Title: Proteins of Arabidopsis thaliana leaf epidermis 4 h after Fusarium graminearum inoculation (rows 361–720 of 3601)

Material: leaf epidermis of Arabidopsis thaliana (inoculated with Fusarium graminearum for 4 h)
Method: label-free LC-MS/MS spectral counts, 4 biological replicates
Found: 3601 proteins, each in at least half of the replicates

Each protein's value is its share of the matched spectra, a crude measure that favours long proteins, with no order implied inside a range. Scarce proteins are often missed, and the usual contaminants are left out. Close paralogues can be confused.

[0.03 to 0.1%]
Acyl-CoA-binding domain-containing protein 6 (ACBP6)
ATP-citrate synthase alpha chain protein 3 (ACLA-3)
ACT domain-containing protein ACR11 (ACR11)
Actin-7 (ACT7)
Acyl-coenzyme A oxidase 3, peroxisomal (ACX3)
Aspartyl protease AED3 (AED3)
Alanine--glyoxylate aminotransferase 2 homolog 1, mitochondrial (AGT2)
Protein AIG2 B (AIG2B)
Ankyrin repeat domain-containing protein 2A (AKR2A)
Alanine--tRNA ligase (ALATS)
Aminoaldehyde dehydrogenase ALDH10A8, chloroplastic (ALDH10A8)
Aldehyde dehydrogenase family 3 member F1 (ALDH3F1)
AP-2 complex subunit alpha-2 (ALPHAC-AD)
Metacaspase-4 (AMC4)
Amidase 1 (AMI1)
Allene oxide cyclase 2, chloroplastic (AOC2)
Aminopeptidase P1 (APP1)
Adenine phosphoribosyltransferase 1, chloroplastic (APT1)
L-ascorbate peroxidase S, chloroplastic/mitochondrial (APXS)
Anthranilate synthase alpha subunit 1, chloroplastic (ASA1)
Aspartate aminotransferase, cytoplasmic isozyme 1 (ASP2)
Thioredoxin M1, chloroplastic (At1g03680)
NAD(P)-linked oxidoreductase superfamily protein (At1g04420)
FUNCTIONS IN: molecular_function unknown (At1g05320)
semialdehyde dehydrogenase family protein (At1g14810)
Translation elongation factor EF1A/initiation factor IF2gamma family protein (At1g18070)
ketose-bisphosphate aldolase class-II family protein (At1g18270)
RmlC-like jelly roll fold protein (At1g19130)
LOCATED IN: cell wall, plant-type cell wall (At1g21670)
3-oxoacyl-[acyl-carrier-protein] reductase, chloroplastic (At1g24360)
Elongation factor 1-delta 1 (At1g30230)
Leucine-rich repeat (LRR) family protein (At1g33600)
Leucine-rich repeat (LRR) family protein (At1g33610)
SKU5-similar 6 (At1g41830)
Leucine-rich repeat (LRR) family protein (At1g49750)
UPF0603 protein At1g54780, chloroplastic (At1g54780)
Phosphoglycerate kinase 2, chloroplastic (At1g56190)
TRAF-like family protein (At1g58270)
Probable aldo-keto reductase 4 (At1g60710)
Probable thionin-2.4 (At1g66100)
Rieske (2Fe-2S) domain-containing protein (At1g71500)
Probable phosphoribosylformylglycinamidine synthase, chloroplastic/mitochondrial (At1g74260)
Probable N-acetyl-gamma-glutamyl-phosphate reductase, chloroplastic (At2g19940)
NADH dehydrogenase [ubiquinone] 1 alpha subcomplex subunit 9, mitochondrial (At2g20360)
NAD(P)-linked oxidoreductase superfamily protein (At2g27680)
Tropinone reductase homolog At2g29340 (At2g29340)
unknown protein (At2g30930)
Probable fructokinase-1 (At2g31390)
Chaperonin CPN60-like 1, mitochondrial (At2g33210)
Berberine bridge enzyme-like 16 (At2g34810)
Thylakoid lumenal 15 kDa protein 1, chloroplastic (At2g44920)
Probable inactive receptor kinase At3g02880 (At3g02880)
Lysine--tRNA ligase, cytoplasmic (At3g11710)
Nascent polypeptide-associated complex subunit alpha-like protein 1 (At3g12390)
Dihydrolipoyllysine-residue acetyltransferase component 2 of pyruvate dehydrogenase complex, mitochondrial (At3g13930)
Thioredoxin M4, chloroplastic (At3g15360)
Coatomer subunit beta'-3 (At3g15980)
2-oxoglutarate (2OG) and Fe(II)-dependent oxygenase superfamily protein (At3g19010)
alpha/beta-Hydrolases superfamily protein (At3g23600)
Glutathione reductase, cytosolic (At3g24170)
TRAF-like family protein (At3g28220)
ATP synthase subunit d, mitochondrial (At3g52300)
glutamate-ammonia ligases (At3g53180)
2-oxoglutarate dehydrogenase, E1 component (At3g55410)
Proline--tRNA ligase, cytoplasmic (At3g62120)
Carbohydrate-binding-like fold (At3g62360)
Thylakoid lumenal 16.5 kDa protein, chloroplastic (At4g02530)
Uncharacterized oxidoreductase At4g09670 (At4g09670)
Isoleucine--tRNA ligase, cytoplasmic (At4g10320)
Methionine--tRNA ligase, cytoplasmic (At4g13780)
oxidoreductase, zinc-binding dehydrogenase family protein (At4g21580)
Argininosuccinate synthase, chloroplastic (At4g24830)
ATPase, F0 complex, subunit B/B', bacterial/chloroplast (At4g32260)
Serine carboxypeptidase S28 family protein (At4g36195)
Uncharacterized protein At5g02240 (At5g02240)
Putative ion channel POLLUX-like 1 (At5g02940)
Coatomer subunit delta (At5g05010)
Succinate--CoA ligase [ADP-forming] subunit alpha-1, mitochondrial (At5g08300)
NADH dehydrogenase [ubiquinone] flavoprotein 1, mitochondrial (At5g08530)
DEAD/DEAH box RNA helicase family protein (At5g11200)
BIIDXI-like protein At5g11420 (At5g11420)
catalytics (At5g11560)
unknown protein (At5g13030)
ATP synthase subunit O, mitochondrial (At5g13450)
Probable alpha-mannosidase At5g13980 (At5g13980)
Isocitrate dehydrogenase [NADP], chloroplastic/mitochondrial (At5g14590)
RNA polymerase I-associated factor PAF67 (At5g25754)
Glutamate--tRNA ligase, cytoplasmic (At5g26710)
Serine--tRNA ligase, cytoplasmic (At5g27470)
GDP-mannose 3,5-epimerase (At5g28840)
Adenylate kinase 5, chloroplastic (At5g35170)
acclimation of photosynthesis to environment (At5g38660)
Uncharacterized protein At5g39570 (At5g39570)
Malate dehydrogenase [NADP], chloroplastic (At5g58330)
Pyruvate kinase family protein (At5g63680)
LOCATED IN: cellular_component unknown (At5g66420)
ATP synthase epsilon chain, chloroplastic (atpE)
ATP synthase subunit b, chloroplastic (atpF)
Pyrophosphate-energized vacuolar membrane proton pump 1 (AVP1)
Beta carbonic anhydrase 4 (BCA4)
Branched-chain-amino-acid aminotransferase 3, chloroplastic (BCAT3)
Beta-galactosidase 6 (BGAL6)
Brefeldin A-inhibited guanine nucleotide-exchange protein 3 (BIG3)
Serine/threonine-protein phosphatase BSL1 (BSL1)
Protein BTR1 (BTR1)
Beta-D-xylosidase 1 (BXL1)
Probable beta-D-xylosidase 6 (BXL6)
Carbamoyl phosphate synthase small chain, chloroplastic (CARA)
Catalase-2 (CAT2)
CBBY-like protein (CBBY)
Carotenoid 9,10(9',10')-cleavage dioxygenase 1 (CCD1)
T-complex protein 1 subunit alpha (CCT1)
T-complex protein 1 subunit beta (CCT2)
T-complex protein 1 subunit gamma (CCT3)
T-complex protein 1 subunit delta (CCT4)
T-complex protein 1 subunit epsilon (CCT5)
T-complex protein 1 subunit zeta 1 (CCT6A)
T-complex protein 1 subunit eta (CCT7)
T-complex protein 1 subunit theta (CCT8)
Protein ECERIFERUM 2 (CER2)
Cystathionine gamma-synthase 1, chloroplastic (CGS1)
Magnesium-chelatase subunit ChlD, chloroplastic (CHLD)
Magnesium-chelatase subunit ChlH, chloroplastic (CHLH)
Magnesium-chelatase subunit ChlI-1, chloroplastic (CHLI1)
Magnesium protoporphyrin IX methyltransferase, chloroplastic (CHLM)
Alkaline/neutral invertase CINV1 (CINV1)
ATP-dependent Clp protease proteolytic subunit 4, chloroplastic (CLPP4)
Cytochrome c oxidase subunit 6b-1 (COX6B-1)
RNA-binding protein CP29B, chloroplastic (CP29B)
RNA-binding protein CP33, chloroplastic (CP33)
Coproporphyrinogen-III oxidase 1, chloroplastic (CPX1)
Magnesium-protoporphyrin IX monomethyl ester [oxidative] cyclase, chloroplastic (CRD1)
Cysteine-rich receptor-like protein kinase 10 (CRK10)
Citrate synthase 4, mitochondrial (CSY4)
Protein CURVATURE THYLAKOID 1A, chloroplastic (CURT1A)
Fructose-1,6-bisphosphatase, cytosolic (CYFBP)
Probable cytosolic oligopeptidase A (CYOP)
Cytochrome P450 71B7 (CYP71B7)
Bifunctional L-3-cyanoalanine synthase/cysteine synthase D2 (CYSD2)
Mannose-1-phosphate guanylyltransferase 1 (CYT1)
LL-diaminopimelate aminotransferase, chloroplastic (DAP)
Protein DNA-DAMAGE INDUCIBLE 1 (DDI1)
Dihydroxy-acid dehydratase, chloroplastic (DHAD)
Glutathione S-transferase DHAR3, chloroplastic (DHAR3)
3-dehydroquinate synthase, chloroplastic (DHQS)
Phospho-2-dehydro-3-deoxyheptonate aldolase 1, chloroplastic (DHS1)
Delta(24)-sterol reductase (DIM)
Protein DJ-1 homolog A (DJ1A)
Dynamin-2B (DRP2B)
Plastocyanin major isoform, chloroplastic (DRT112)
Mitochondrial dicarboxylate/tricarboxylate transporter DTC (DTC)
Pyruvate dehydrogenase E1 component subunit alpha-1, mitochondrial (E1 ALPHA)
Mannosylglycoprotein endo-beta-mannosidase (EBM)
ERBB-3 BINDING PROTEIN 1 (EBP1)
Eukaryotic translation initiation factor 2 subunit beta (EIF2B)
Eukaryotic translation initiation factor 4B2 (EIF4B2)
Eukaryotic translation initiation factor 5A-2 (ELF5A-2)
NADH dehydrogenase [ubiquinone] iron-sulfur protein 1, mitochondrial (EMB1467)
Glutathione reductase, chloroplastic (EMB2360)
Alanine--tRNA ligase, chloroplastic/mitochondrial (EMB86)
Farnesoic acid carboxyl-O-methyltransferase (FAMT)
Fructose-bisphosphate aldolase 5, cytosolic (FBA5)
Fructose-bisphosphate aldolase 6, cytosolic (FBA6)
3-ketoacyl-CoA synthase 10 (FDH)
Peptidyl-prolyl cis-trans isomerase FKBP62 (FKBP62)
Fasciclin-like arabinogalactan protein 1 (FLA1)
ATP-dependent zinc metalloprotease FTSH 5, chloroplastic (FTSH5)
Cell division protein FtsZ homolog 2-1, chloroplastic (FTSZ2-1)
Glucose-6-phosphate 1-dehydrogenase 5, cytoplasmic (G6PD5)
Gamma-glutamyl peptidase 1 (GGP1)
Glutamate synthase 1 [NADH], chloroplastic (GLT1)
Persulfide dioxygenase ETHE1 homolog, mitochondrial (GLY3)
Glyoxylate/succinic semialdehyde reductase 1 (GLYR1)
Glycerol-3-phosphate 2-O-acyltransferase 4 (GPAT4)
14-3-3-like protein GF14 epsilon (GRF10)
14-3-3-like protein G-BOX factor 14 lambda (GRF6)
14-3-3-like protein GF14 nu (GRF7)
14-3-3-like protein G-BOX factor 14 kappa (GRF8)
14-3-3-like protein GF14 mu (GRF9)
Glutathione S-transferase F7 (GSTF7)
Glutathione S-transferase F9 (GSTF9)
Glutathione S-transferase L3 (GSTL3)
Glutathione S-transferase U5 (GSTU5)
Alpha-glucan water dikinase 1, chloroplastic (GWD1)
2-hydroxyacyl-CoA lyase (HACL)
Protein HIGH CHLOROPHYLL FLUORESCENCE PHENOTYPE 244, chloroplastic (HCF244)
Hsp70-Hsp90 organizing protein 2 (HOP2)
Heat shock 70 kDa protein 9, mitochondrial (HSP70-9)
Hexokinase-1 (HXK1)
Isocitrate dehydrogenase [NAD] regulatory subunit 1, mitochondrial (IDH1)
Indole-3-glycerol phosphate synthase, chloroplastic (IGPS)
3-isopropylmalate dehydratase large subunit, chloroplastic (IIL1)
Protein ILITYHIA (ILA)
3-isopropylmalate dehydrogenase 2, chloroplastic (IMDH2)
2-isopropylmalate synthase 1, chloroplastic (IPMS1)
Jacalin-related lectin 5 (JAL5)
Probable voltage-gated potassium channel subunit beta (KAB1)
3-oxoacyl-[acyl-carrier-protein] synthase I, chloroplastic (KAS1)
K(+) efflux antiporter 1, chloroplastic (KEA1)
Importin subunit beta-1 (KPNB1)
Kunitz trypsin inhibitor 5 (KTI5)
Photosystem I chlorophyll a/b-binding protein 2, chloroplastic (LHCA2)
Chlorophyll a-b binding protein 2.2, chloroplastic (LHCB2.2)
Lectin-like protein (LLP)
Non-specific lipid transfer protein GPI-anchored 1 (LTPG1)
Diaminopimelate decarboxylase 2, chloroplastic (LYSA2)
Methyl-CpG-binding domain-containing protein 10 (MBD10)
Protein MET1, chloroplastic (MET1)
S-adenosylmethionine synthase 3 (METK3)
MAR-binding filament-like protein 1 (MFP1)
Mitochondrial Rho GTPase 1 (MIRO1)
MD-2-related lipid-recognition protein 3 (ML3)
MLP-like protein 43 (MLP43)
Methionine S-methyltransferase (MMT1)
Enoyl-[acyl-carrier-protein] reductase [NADH], chloroplastic (MOD1)
Probable steroid-binding protein 3 (MP3)
Mitogen-activated protein kinase 4 (MPK4)
NAD-dependent malic enzyme 1, mitochondrial (NAD-ME1)
Nucleosome assembly protein 1;2 (NAP1;2)
NAD(P)H-quinone oxidoreductase subunit H, chloroplastic (ndhH)
Nucleoside diphosphate kinase 1 (NDK1)
Ferredoxin--nitrite reductase, chloroplastic (NIR1)
Omega-amidase, chloroplastic (NLP3)
Phosphoethanolamine N-methyltransferase 2 (NMT2)
Cysteine synthase, mitochondrial (OASC)
Flavone 3'-O-methyltransferase 1 (OMT1)
Organellar oligopeptidase A, chloroplastic/mitochondrial (OOP)
12-oxophytodienoate reductase 3 (OPR3)
Dolichyl-diphosphooligosaccharide--protein glycosyltransferase 48 kDa subunit (OST48)
NADP-dependent alkenal double bond reductase P2 (P2)
Delta-1-pyrroline-5-carboxylate synthase A (P5CSA)
Proteasome subunit alpha type-2-A (PAB1)
Polyadenylate-binding protein 2 (PAB2)
Proteasome subunit alpha type-7-A (PAD1)
Pectin acetylesterase 7 (PAE7)
Proteasome subunit alpha type-1-A (PAF1)
Proteasome subunit alpha type-3 (PAG1)
Bifunctional purple acid phosphatase 26 (PAP26)
Patellin-3 (PATL3)
Proteasome subunit beta type-6 (PBA1)
Phosphoenolpyruvate carboxykinase (ATP) 1 (PCK1)
Pyruvate decarboxylase 2 (PDC2)
Pyruvate dehydrogenase E1 component subunit alpha-3, chloroplastic (PDH-E1 ALPHA)
Protein disulfide-isomerase like 2-1 (PDIL2-1)
Pyridoxal 5'-phosphate synthase subunit PDX1.1 (PDX11)
3-ketoacyl-CoA thiolase 2, peroxisomal (PED1)
Cytochrome b6 (petB)
Cytochrome b6-f complex iron-sulfur subunit, chloroplastic (petC)
Pyrophosphate--fructose 6-phosphate 1-phosphotransferase subunit alpha 1 (PFP-ALPHA1)
6-phosphogluconate dehydrogenase, decarboxylating 1, chloroplastic (PGD1)
D-3-phosphoglycerate dehydrogenase 2, chloroplastic (PGDH2)
Glucose-6-phosphate isomerase, cytosolic (PGIC)
Phototropin-2 (PHOT2)
Aquaporin PIP2-1 (PIP2-1)
PLAT domain-containing protein 1 (PLAT1)
Probable pectinesterase/pectinesterase inhibitor 44 (PME44)
Phosphomannomutase (PMM)
Protochlorophyllide reductase C, chloroplastic (PORC)
Serine/threonine-protein phosphatase 2A 65 kDa regulatory subunit A alpha isoform (PP2AA1)
Soluble inorganic pyrophosphatase 6, chloroplastic (PPA6)
Protoporphyrinogen oxidase 1, chloroplastic (PPOX1)
Profilin-1 (PRF1)
Profilin-2 (PRF2)
Peroxiredoxin-2B (PRXIIB)
Peroxiredoxin-2F, mitochondrial (PRXIIF)
Peroxiredoxin Q, chloroplastic (PRXQ)
Photosystem I reaction center subunit IV A, chloroplastic (PSAE1)
Photosystem I reaction center subunit IV B, chloroplastic (PSAE2)
Photosystem I reaction center subunit XI, chloroplastic (PSAL)
Photosystem I reaction center subunit N, chloroplastic (PSAN)
Phosphoserine aminotransferase 1, chloroplastic (PSAT1)
Cytochrome b559 subunit alpha (psbE)
Probable glucan 1,3-alpha-glucosidase (PSL5)
Mitochondrial uncoupling protein 1 (PUMP1)
Insulin-degrading enzyme-like 1, peroxisomal (PXM16)
Ras-related protein RABD2c (RABD2C)
Ras-related protein RABH1b (RABH1B)
Small ribosomal subunit protein RACK1z (RACK1A)
GTP-binding nuclear protein Ran-1 (RAN1)
Ran-binding protein 1 homolog a (RANBP1A)
Glycine-rich RNA-binding protein 7 (RBG7)
Glycine-rich RNA-binding protein 8 (RBG8)
Cysteine proteinase RD21A (RD21A)
Probable galactinol--sucrose galactosyltransferase 5 (RFS5)
UDP-arabinopyranose mutase 1 (RGP1)
Probable ribose-5-phosphate isomerase 3, chloroplastic (RPI3)
Large ribosomal subunit protein uL11c (RPL11)
Large ribosomal subunit protein uL5z (RPL11A)
Large ribosomal subunit protein eL20y (RPL18AB)
Large ribosomal subunit protein eL22z (RPL22B)
Large ribosomal subunit protein uL14x/uL14z/uL14y (RPL23A)
Large ribosomal subunit protein uL4z (RPL4A)
Large ribosomal subunit protein uL4y (RPL4D)
Large ribosomal subunit protein uL5c (RPL5)
Large ribosomal subunit protein eL8z (RPL7AA)
Large ribosomal subunit protein uL30y (RPL7B)
Dolichyl-diphosphooligosaccharide--protein glycosyltransferase subunit 2 (RPN2)
26S proteasome non-ATPase regulatory subunit 1 homolog A (RPN2A)
26S proteasome non-ATPase regulatory subunit 3 homolog A (RPN3A)
Large ribosomal subunit protein uL10y (RPP0B)
Large ribosomal subunit protein P2y (RPP2B)
Small ribosomal subunit protein bS1c (RPS1)
Small ribosomal subunit protein uS5x (RPS2C)
Small ribosomal subunit protein uS3c (rps3)
Small ribosomal subunit protein eS1z (RPS3AA)
Small ribosomal subunit protein uS3y (RPS3B)
Small ribosomal subunit protein eS8z (RPS8A)
Small ribosomal subunit protein uS4z (RPS9B)
Small ribosomal subunit protein uS2z (RPSaA)
26S proteasome regulatory subunit 6B homolog (RPT3)
26S proteasome regulatory subunit 8 homolog A (RPT6A)
3'(2'),5'-bisphosphate nucleotidase 1 (SAL1)
Succinate dehydrogenase [ubiquinone] flavoprotein subunit 1, mitochondrial (SDH1-1)
(+)-neomenthol dehydrogenase (SDR1)
Protein transport protein SEC24 A (SEC24A)
S-formylglutathione hydrolase (SFGH)
Serine hydroxymethyltransferase 3, chloroplastic (SHM3)
Protein SUPPRESSOR OF QUENCHING 1, chloroplastic (SOQ1)
Sulfite oxidase (SOX)
Spermidine synthase 1 (SPDSYN1)
Sucrose-phosphate synthase 1 (SPS1)
Nucleoid-associated protein At2g24020, chloroplastic (STIC2)
Rhodanese-like domain-containing protein 4, chloroplastic (STR4)
Asparagine--tRNA ligase, cytoplasmic 1 (SYNC1)
Syntaxin-121 (SYP121)
Synaptotagmin-1 (SYT1)
Translationally-controlled tumor protein 1 (TCTP1)
Protein THYLAKOID FORMATION 1, chloroplastic (THF1)
Thiamine thiazole synthase, chloroplastic (THI1)
Threonine--tRNA ligase, mitochondrial 1 (THRRS)
Eukaryotic translation initiation factor 3 subunit E (TIF3E1)
Protein TOC75-3, chloroplastic (TOC75-3)
Protein TOPLESS (TPL)
Transportin-1 (TRN1)
Thioredoxin M2, chloroplastic (TRXM2)
Threonine synthase 1, chloroplastic (TS1)
Tryptophan synthase beta chain 1, chloroplastic (TSB1)
Ribonuclease TUDOR 2 (TSN2)
Tubulin beta-4 chain (TUBB4)
Valine--tRNA ligase, mitochondrial 1 (TWN2)
Ubiquitin C-terminal hydrolase 13 (UBP13)
UDP-glucose:glycoprotein glucosyltransferase (UGGT)
Flavonol-3-O-rhamnosyltransferase (UGT78D1)
UDP-glycosyltransferase 88A1 (UGT88A1)
Stress-response A/B barrel domain-containing protein UP3 (UP3)
E3 ubiquitin-protein ligase UPL2 (UPL2)
Uracil phosphoribosyltransferase, chloroplastic (UPP)
Ultraviolet-B receptor UVR8 (UVR8)
Enhancer of mRNA-decapping protein 4 (VCS)
V-type proton ATPase subunit D (VHA-D)
Villin-4 (VLN4)
Vegetative storage protein 1 (VSP1)
Acetylornithine aminotransferase, chloroplastic/mitochondrial (WIN1)
Xylulose kinase 2 (XK2)
Protein EXPORTIN 1A (XPO1)
Xyloglucan endotransglucosylase/hydrolase protein 24 (XTH24)
Xylose isomerase (XYLA)
Obg-like ATPase 1 (YchF1)
Zeta-carotene desaturase, chloroplastic/chromoplastic (ZDS1)
Zeaxanthin epoxidase, chloroplastic (ZEP)